## snRNP core protein D1 (C4B63_49g685c), Trypanosoma cruzi

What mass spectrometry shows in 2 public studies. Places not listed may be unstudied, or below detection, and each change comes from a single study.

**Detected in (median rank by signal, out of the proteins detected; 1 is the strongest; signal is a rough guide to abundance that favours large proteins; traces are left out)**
* cultured cells (Trypanosoma cruzi with Rattus norvegicus) — #960 of 3100 (1 study)
* cultured cells — #1300 of 3200 (1 study)
* trypomastigotes — #1100 of 2300 (1 study)

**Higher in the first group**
* amastigotes vs epimastigotes, in Trypanosoma cruzi Sylvio X10 amastigotes purified from infected H9-C2 cardiomyocyte cultures vs Trypanosoma cruzi Sylvio X10 epimastigotes from axenic culture: 1.5-fold (n=4)

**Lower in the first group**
* cell-derived trypomastigotes vs epimastigotes, in Trypanosoma cruzi Sylvio X10 cell culture-derived trypomastigotes from infected H9-C2 cardiomyocyte cultures vs Trypanosoma cruzi Sylvio X10 epimastigotes from axenic culture: 1.5-fold (n=4)